**Mre11a (Meiotic recombination 11 homolog A (S. cerevisiae), isoform CRA_c) in Mus musculus**

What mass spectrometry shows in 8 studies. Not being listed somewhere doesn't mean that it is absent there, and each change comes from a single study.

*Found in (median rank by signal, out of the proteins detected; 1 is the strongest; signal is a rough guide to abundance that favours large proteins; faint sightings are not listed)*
B cells | #2000 of 7500 (1 study)
anterior presomitic mesoderm | #2200 of 7500 (1 study)
somites | #2300 of 7500 (1 study)
posterior presomitic mesoderm | #2300 of 7400 (1 study)
ML-1 cells | #2600 of 7000 (1 study)
fibroblasts | #3000 of 7900 (1 study)
AML12 cells | #2400 of 4100 (1 study)
Hepa 1-6 cells | #2600 of 4500 (1 study)
liver | #4300 of 6400 (1 study)

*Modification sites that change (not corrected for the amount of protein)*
S648 phosphorylation (Q3URU4): 32 °C vs 37 °C, both in 350 mOsm/l medium — quiescent primary lung fibroblasts from mice, grown to confluence in culture — 1.4× higher (n=2)